## PEA15 (DED domain-containing protein), Cavia porcellus

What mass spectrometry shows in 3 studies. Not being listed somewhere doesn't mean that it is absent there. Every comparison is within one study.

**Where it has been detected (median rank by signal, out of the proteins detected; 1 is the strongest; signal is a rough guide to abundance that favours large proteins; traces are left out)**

retina; rank 1400 of 6600 (1 study)
cochlea; rank 840 of 1300 (1 study)
choroid; rank 2000 of 6700 (1 study)
sclera; rank 2200 of 6100 (1 study)

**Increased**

aortic constriction plus isoproterenol heart failure vs sham control — left ventricle free wall of guinea pig hearts — 1.8-fold (n=4)